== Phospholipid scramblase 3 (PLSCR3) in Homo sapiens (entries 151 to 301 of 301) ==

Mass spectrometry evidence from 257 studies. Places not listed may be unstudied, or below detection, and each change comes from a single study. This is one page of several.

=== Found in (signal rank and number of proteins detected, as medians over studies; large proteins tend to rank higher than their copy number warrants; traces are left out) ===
• SK-MEL-28 cells	#7200 of 11000 (1 study)
• 1321N1 cells	#7400 of 11000 (1 study)

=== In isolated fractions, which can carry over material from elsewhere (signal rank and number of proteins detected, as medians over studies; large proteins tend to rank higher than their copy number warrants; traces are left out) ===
• ARPE-19 cells, extracellular vesicles	#35 of 1700 (1 study)
• AGS cells, extracellular vesicles	#73 of 1400 (1 study)
• AGS cells, extracellular vesicles (Homo sapiens with Helicobacter pylori)	#110 of 1600 (1 study)
• COLO 205 cells, extracellular vesicles	#160 of 2100 (1 study)
• endothelial cells, extracellular vesicles	#120 of 1100 (1 study)
• cardiac progenitor cells, extracellular vesicles	#130 of 960 (2 studies, 66 to 180)
• HIPEC cells, extracellular vesicles	#190 of 2200 (1 study)
• HIPEC cells, extracellular vesicles (Homo sapiens with Human betaherpesvirus 5)	#250 of 2300 (1 study)
• HUVEC, extracellular vesicles (Homo sapiens with Zika virus)	#170 of 660 (1 study)
• LNCaP cells, extracellular vesicles	#430 of 3800 (1 study)
• MDA-MB-231 cells, extracellular vesicles	#310 of 1800 (2 studies, 140 to 480)
• ascites, extracellular vesicles	#410 of 2900 (1 study)
• ARPE-19 cells, late endosomes	#380 of 2400 (1 study)
• brain microvascular endothelial cells, extracellular vesicles	#310 of 1500 (1 study)
• A3.01 cells, extracellular vesicles	#220 of 770 (1 study)
• regulatory T cells, extracellular vesicles	#240 of 840 (1 study)
• brain microvascular endothelial cells, extracellular vesicles (Homo sapiens with Escherichia coli)	#290 of 1200 (1 study)
• C91/PL cells, virions (Homo sapiens with Human T-lymphotropic virus 1)	#380 of 2100 (1 study)
• RL95-2 cells, extracellular vesicles	#330 of 1400 (1 study)
• ARPE-19 cells, early endosomes	#440 of 2600 (1 study)
• glioma cells, extracellular vesicles	#280 of 980 (1 study)
• mesenchymal stromal cells, extracellular vesicles	#420 of 2200 (1 study)
• ASC52telo cells, extracellular vesicles	#550 of 3700 (1 study)
• SW480 cells, extracellular vesicles	#420 of 2000 (1 study)
• urine, extracellular vesicles	#370 of 1500 (1 study)
• PC-3 cells, extracellular vesicles	#480 of 2300 (2 studies, 230 to 730)
• HT-29 cells, extracellular vesicles	#490 of 2300 (1 study)
• amniotic fluid, extracellular vesicles	#700 of 4100 (2 studies, 390 to 1000)
• HCT116 cells, extracellular vesicles	#490 of 1800 (1 study)
• vascular smooth muscle cells, extracellular vesicles	#740 of 3900 (1 study)
• glioblastoma cells, mitochondria-associated membranes	#1100 of 7500 (1 study)
• iPSC-derived astrocytes, extracellular vesicles	#760 of 3600 (1 study)
• NBL-S cells, plasma membrane	#1000 of 4800 (1 study)
• MRC-5 cells, membranes	#800 of 2800 (1 study)
• iPSC-derived astrocytes, extracellular vesicles (Homo sapiens with JC polyomavirus)	#940 of 3600 (1 study)
• umbilical vein endothelial cells, mitochondria	#860 of 2900 (1 study)
• IMR-90 cells, soluble fraction	#1300 of 7100 (1 study)
• SH-SY5Y cells, plasma membrane	#1400 of 4600 (1 study)

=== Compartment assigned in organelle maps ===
• plasma membrane (UniProt gives mitochondrion and nucleus)	HFFF2 cells, fibroblasts, iNeurons, A549 cells
• plasma membrane	CFBE41o- cells

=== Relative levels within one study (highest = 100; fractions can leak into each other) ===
• upper aerodigestive tract cancer cell lines 100, central nervous system cancer cell lines 96, biliary tract cancer cell lines 92, urinary tract cancer cells 73, down to haematopoietic and lymphoid cancer cell lines 39
• hCMEC/D3 cells plasma membrane 100, HBMEC/ciB cells plasma membrane 64, hCMEC/D3 cells crude membranes 58, HBMEC/ciB cells crude membranes 42
• BT-549 cells 100, HCC1569 cells 67, HCC1187 cells 66, HCC1954 cells 66, down to HCC70 cells 53
• BT-20 cells 100, MDA-MB-157 cells 73, SUM149PT cells 63, HCC1143 cells 62, down to CAL-51 cells 40
• BT-549 cells 100, SUM185PE cells 80, MDA-MB-468 cells 57, HCC2157 cells 56, down to MDA-MB-453 cells 32
• liver sinusoidal endothelial cells 100, hepatic stellate cells 81, Kupffer cells 21
• foreskin fibroblasts 100, embryoid bodies 61, embryonic stem cells 56
• COG-LL-355h cells 100, TALL-104 cells 97, COG-LL-356h cells 72, MOLT-14 cells 69, down to Jurkat cells 13
• SU.86.86 cells 100, KYSE-270 cells 56, COR-L24 cells 44, TT cells 43
• PH5CH hepatocytes 100, HLF cells 88, SNU-387 cells 73, HLE cells 73, down to Huh7 cells 8
• PH5CH cells 100, HLF cells 88, HLE cells 73, SNU-387 cells 72, down to Huh7 cells 8
• fractions of MDA-MB-231 cells: small extracellular vesicles 100, motile vesicles 81, large extracellular vesicles 68, blebbisomes 48

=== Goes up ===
• 6 Gy irradiation (48 h) vs untreated, in PBRM1 knockout cells, in human 1BR3-hTERT immortalized fibroblasts: 1.8× (n=2)
• cisplatin vs dimethylformamide vehicle, in human A549 lung carcinoma cells: 1.9× (n=5)
• 3D culture vs 2D adherent culture, control shGFP cells, in human A673 Ewing sarcoma cells: 1.4× (n=3)
• doxycycline-induced EWSR1-FLI1 knockdown vs untreated, in human A673 Ewing sarcoma cells with doxycycline-inducible EWSR1-FLI1 shRNA: 5× (n=3)
• osteogenic induction for 14 days vs growth medium (day 0), mock control cells, in human ASC/TERT1 adipose-derived mesenchymal stem cells carrying an empty vector: 1.9× (n=3)
• 1% O2 vs 20% O2 for 7 days, in primary human coronary artery endothelial cells cultured for 7 days: 2.6× (n=5)
• 14 days of differentiation (PBS) vs undifferentiated, in human neural stem cells differentiated in culture for 14 days vs human neural stem cells in culture: 1.7× (n=3)
• doxycycline-induced EWSR1-ERG knockdown vs untreated, in human EW-3 Ewing sarcoma cells with doxycycline-inducible EWSR1-ERG shRNA: 2× (n=3)
• gefitinib-resistant HCC827/GR vs parental HCC827, in human HCC827 lung adenocarcinoma cells: 2.8× (n=3)
• TGFB1 (10 ng/mL, 48 h) vs untreated, in human HCCLM3 hepatocellular carcinoma cells: 2.3× (n=3)
• DMAC1 knockout vs wild type, in human HEK293T cells: 1.6× (n=3)
• NDUFA8 knockout vs wild type, in human HEK293T cells: 1.6× (n=3)
• 14 days on 2D polystyrene vs day 0, in CD34-positive hematopoietic stem cells from mobilized peripheral blood of healthy donors, expanded in vitro: 1.6× (n=4)
• 14 days on 3D PDMS scaffolds vs day 0, in CD34-positive hematopoietic stem cells from mobilized peripheral blood of healthy donors, expanded in vitro: 1.9× (n=4)
• MG132 (from 2 h after infection) vs no MG132, in vaccinia virus infection at 12 h, in human HFFF-TERT fibroblasts: 1.3× (n=3)
• replicative senescent vs proliferative, both ATP-supplemented, in NP-40-insoluble fraction of human IMR90 lung fibroblasts: 2.3× (n=4)
• replicative senescent vs proliferative, both ATP-supplemented, in NP-40-soluble fraction of human IMR90 lung fibroblasts: 1.7× (n=4)
• Inflachromene (5 days) vs untreated, in proliferative early-passage human IMR90 lung fibroblasts: 1.7× (n=3)
• serum starvation (0.01% FBS, 1 day) vs complete medium, in proliferative early-passage human IMR90 lung fibroblasts: 1.9× (n=3)
• Ngn2-induced neurons (18 days) vs hiPSCs, in human hiPSC-derived Ngn2-induced neurons vs human hiPSCs: 4.2× (n=2)
• day 7 of neuronal induction vs undifferentiated iPSCs, in human iPSC-derived cells carrying doxycycline-inducible NGN2, cultured feeder-free: 2.1× (n=3)
• day 14 of neuronal induction vs undifferentiated iPSCs, in human iPSC-derived cells carrying doxycycline-inducible NGN2, cultured feeder-free: 2.6× (n=3)
• day 17 of differentiation vs day 0, in human induced pluripotent stem cells differentiated into keratinocytes in culture: 3.3× (n=5)
• day 14 of neuronal differentiation vs undifferentiated iPSCs, in human KOLF2.1J iPSCs differentiated into neurons in culture: 1.8× (n=5)
• day 21 of neuronal differentiation vs undifferentiated iPSCs, in human KOLF2.1J iPSCs differentiated into neurons in culture: 2.7× (n=5)
• chronic BRAF-inhibitor resistant vs parental, both DMSO-treated, in human K029A melanoma cells: 2× (n=3)
• pitavastatin (24 h) vs DMSO, in LacZ-expressing cells, in chronically BRAF-inhibitor adapted human K029A melanoma cells: 1.3× (n=3)
• day 15 of differentiation vs day 0, wild type, in human LUHMES cells differentiated towards neurons in culture: quantified only in WT day 15 (n=3)
• palbociclib (7 days) vs DMSO, in serum-containing medium, in human MDA-MB-231 breast cancer cells: 3× (n=2)
• palbociclib (7 days) vs DMSO, serum-free medium for the last 24 h, in human MDA-MB-231 breast cancer cells: 2.6× (n=3)
• DOT1L inhibitor plus EZH2 inhibitor vs DMSO, in human OCI-Ly18 diffuse large B cell lymphoma cells: 1.6× (n=4)
• DOT1L inhibitor plus EZH2 inhibitor vs DMSO, in human OCI-Ly8 diffuse large B cell lymphoma cells: 1.7× (n=4)
• day 3 vs day 0 of neuronal induction, 2D culture, in human ReNcell neural stem cells differentiated into neurons: 2.3× (n=2)
• day 8 vs day 0 of neuronal induction, 2D culture, in human ReNcell neural stem cells differentiated into neurons: 2.3× (n=2)
• day 18 vs day 0 of neuronal induction, 2D culture, in human ReNcell neural stem cells differentiated into neurons: 2.2× (n=2)
• day 3 vs day 0 of neuronal induction, 3D culture, in human ReNcell neural stem cells differentiated into neurons: 1.8× (n=2); this study has 2 more such comparisons
• CTCF degradation by IAA (24 h) vs untreated, in human SEM B-cell acute lymphoblastic leukemia cells carrying an auxin-inducible degron on CTCF: 1.4× (n=3)
• CTCF degradation by IAA (48 h) vs untreated, in human SEM B-cell acute lymphoblastic leukemia cells carrying an auxin-inducible degron on CTCF: 1.5× (n=3)
• retinoic acid in 10% FBS for 6 days vs undifferentiated, in human SH-SY5Y neuroblastoma cells: quantified only in high RA d6 (n=3)
• abrocitinib 4 weeks vs before treatment, lesional skin, in skin tape strips from adults with moderate-to-severe atopic dermatitis, abrocitinib arm: 2.1× (n=11)
• DOT1L inhibitor plus EZH2 inhibitor vs DMSO, in human SU-DHL-6 diffuse large B cell lymphoma cells: 1.5× (n=4)
• hypoxia vs normoxia, both at pH 6.4, in human SW1222 colorectal cancer cells: 2.4× (n=3)
• acidic pH 6.4 vs pH 7.4, both in hypoxia, in human SW1222 colorectal cancer cells: 2.2× (n=3)
• laminar shear stress vs static, in human umbilical vein endothelial cells (HUVEC) cultured under flow or static conditions: 1.5× (n=4)
• aging vs control, in human WI-38 fibroblast cells: 2.4×

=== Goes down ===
• influenza A virus infection (18 h) vs mock, in human A549 cells: 2.9× (n=3)
• nsp15 H235A EndoU mutant vs wild-type SARS-CoV-2 (72 h), in human stem cell-derived lung alveolar type II epithelial cells: 1.5× (n=3)
• IFN-gamma vs untreated, in concentrated conditioned medium of human bone marrow-derived multipotent stromal cells cultured in serum-free medium: 2.1× (n=4)
• CHIR99021 plus IFN-gamma vs untreated, in concentrated conditioned medium of human bone marrow-derived multipotent stromal cells cultured in serum-free medium: 2.3× (n=4)
• triple-negative breast tumor vs matched adjacent non-tumor tissue, in surgically resected breast tissue from patients with triple-negative breast cancer: 3× (n=9)
• 30 days of differentiation vs undifferentiated stem cells, in human neocortex-derived neuroepithelial stem cell cultures: 2.5× (n=3)
• 90 days of differentiation vs undifferentiated stem cells, in human neocortex-derived neuroepithelial stem cell cultures: 1.7× (n=3)
• rosiglitazone vs solvent control, in adipocytes differentiated in culture from stromal vascular fraction cells of human subcutaneous adipose tissue: 1.7× (n=7)
• BRG1 knockout after 8 months vs early time point, in human HCT116 colorectal cancer cells: 1.3× (n=2)
• iPSC 201B7 vs parental dermal fibroblasts, in human induced pluripotent stem cells 201B7 vs human dermal fibroblasts HDF1388 in culture: 7.7× (n=3)
• JC polyomavirus infection (day 14) vs mock infection, in small extracellular vesicles from the supernatant of human iPSC-derived astrocytes: 1.7× (n=4)
• JC polyomavirus infection (day 21) vs mock infection, in small extracellular vesicles from the supernatant of human iPSC-derived astrocytes: 2× (n=4)
• JC polyomavirus infection (day 28) vs mock infection, in small extracellular vesicles from the supernatant of human iPSC-derived astrocytes: 2.6× (n=4)
• TNFα and IL-1β stimulation (14 days) vs unstimulated, in small extracellular vesicles from the supernatant of human iPSC-derived astrocytes: 2.7× (n=5)
• apical-out suspension culture vs Matrigel culture, both in differentiation medium for 6 days, in human jejunal enteroids derived from adult stem cells: 6.9× (n=4)
• lung tumor vs normal tumor-adjacent tissue, in lung tissue of non-small cell lung cancer patients: 1.6× (n=25)
• large cell neuroendocrine carcinoma vs adenocarcinoma, in early-stage non-small cell lung cancer tumours: 1.3× (n=10)
• signet ring carcinoma cells vs non-cancerous epithelial cells, in laser-microdissected cells from formalin-fixed prostate tissue of a patient with signet ring cell carcinoma: 3.6× (n=3)
• palbociclib alone (enlarged) vs palbociclib plus Torin1 for 6 days, in human RPE1 cells arrested in G1 with palbociclib: 1.4× (n=3)
• rosiglitazone vs DMSO (4 days), in in vitro differentiated human SGBS adipocytes: 1.7× (n=4)
• rosiglitazone vs DMSO (8 days), in in vitro differentiated human SGBS adipocytes: 1.9× (n=3)
• 10 µM TCBPS vs DMSO (8 days), in in vitro differentiated human SGBS adipocytes: 1.6× (n=4)
• temozolomide for 21 days vs untreated, in human U251 glioblastoma cells under continuous temozolomide treatment: 1.5× (n=5)
• IFN-γ (24 h) vs untreated control at 24 h, in human U-2 OS osteosarcoma cells: 4.2× (n=3)
• reconditioning with whole blood vs decellularized, in tissue-engineered human veins: 1.5× (n=15)

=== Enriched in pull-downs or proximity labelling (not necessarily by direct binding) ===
• wild-type KRAS PhastID pull-down vs no-bait control, in PhastID proximity-labeling streptavidin pull-downs from human A549 cells: quantified only in KRAS WT bait (n=3)
• KRAS G12C PhastID pull-down vs no-bait control, in PhastID proximity-labeling streptavidin pull-downs from human A549 cells: quantified only in KRAS G12C bait (n=3)
• CD9-TurboID vs cytosolic TurboID, 30 min biotin, in streptavidin pull-downs of biotinylated proteins from CD9-knockout human A549 lung epithelial cells: quantified only in CD9 uninfected 30 min (n=3)
• CD9-TurboID vs cytosolic TurboID, 60 min biotin, in streptavidin pull-downs of biotinylated proteins from CD9-knockout human A549 lung epithelial cells: quantified only in CD9 uninfected 60 min (n=3)
• CD9-TurboID vs cytosolic TurboID, 240 min biotin, in streptavidin pull-downs of biotinylated proteins from CD9-knockout human A549 lung epithelial cells: quantified only in CD9 uninfected 240 min (n=3)
• extracellular vesicles vs conditioned medium, in extracellular vesicles from primary human adipose-derived stem/stromal cells cultured in serum-free medium vs conditioned medium of primary human adipose-derived stem/stromal cells cultured in serum-free medium: quantified only in ASC vesicles (n=3)
• extracellular vesicles vs conditioned medium, in extracellular vesicles from primary human dermal fibroblasts cultured in serum-free medium vs conditioned medium of primary human dermal fibroblasts cultured in serum-free medium: quantified only in DF vesicles (n=3)
• ZDHHC20(Y181G) vs wild-type ZDHHC20, both labelled with 18-Bz probe, in probe-labelled, click-enriched proteins from human HEK293T cells overexpressing ZDHHC20: quantified only in Y181G mutant (n=4)
• with hydroxylamine vs without hydroxylamine, in acyl-biotin exchange pull-downs from human HEK293T cells: quantified only in with hydroxylamine (n=2)
• 673A-Ald probe pull-down vs DMSO no-probe control, in streptavidin pull-downs from human cells with doxycycline-induced NRAS Q61R expression after 14 days of senescence induction: quantified only in 673A-Ald probe (n=4)
• 673A-MA probe pull-down vs DMSO no-probe control, in streptavidin pull-downs from human cells with doxycycline-induced NRAS Q61R expression after 14 days of senescence induction: quantified only in 673A-MA probe (n=4)

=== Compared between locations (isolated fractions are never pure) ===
• P1 subpopulation vs unfractionated bulk sEVs, in Homo sapiens cardiac progenitor cells extracellular vesicles: 2.1× lower (n=4)
• P2 subpopulation vs unfractionated bulk sEVs, in Homo sapiens cardiac progenitor cells extracellular vesicles: 5× higher (n=4)
• P1 vs P2 subpopulation, in small extracellular vesicles from human cardiac progenitor cell cultures, SEC-separated: 9.8× lower (n=4)
• P3 vs P2 subpopulation, in small extracellular vesicles from human cardiac progenitor cell cultures, SEC-separated: 3.4× lower (n=4)
• foreskin fibroblasts vs H9 embryonic stem cells, in Homo sapiens: 1.8× higher (n=3)
• plasma membrane vs crude membrane in hCMEC/D3 cells, in Homo sapiens hCMEC/D3 cells: 1.6× higher (n=3)
• hepatic stellate cells vs hepatocytes, in Homo sapiens: quantified only in Stellate cells (n=3)
• HepG2 cells vs PH5CH hepatocytes, in Homo sapiens: 5.9× lower (n=3)
• 100,000 g pellet vs 10,000 g pellet, in extracellular vesicles from conditioned medium of human Jurkat cells: 4.1× higher (n=3)
• extracellular vesicle fraction vs soluble factor fraction, in serum-free conditioned medium of human MRC5 lung fibroblasts: 39× higher (n=5)
• small extracellular vesicles vs cell lysate, in human SW480 colorectal cancer cells: quantified only in SW480 sEV (n=3)
• large extracellular vesicles vs cell lysate, in human SW480 colorectal cancer cells: quantified only in SW480 lEV (n=3)
• small extracellular vesicles vs cell lysate, in human SW620 colorectal cancer cells: quantified only in SW620 sEV (n=3)
• large extracellular vesicles vs cell lysate, in human SW620 colorectal cancer cells: quantified only in SW620 lEV (n=3)
• small membrane-bound remnants vs cell lysate, in human SW620 colorectal cancer cells: quantified only in SW620 sMB-R (n=3)
• white matter vs cortex in control brain, in laser-microdissected formalin-fixed post-mortem human brain tissue: 3.6× higher (n=3)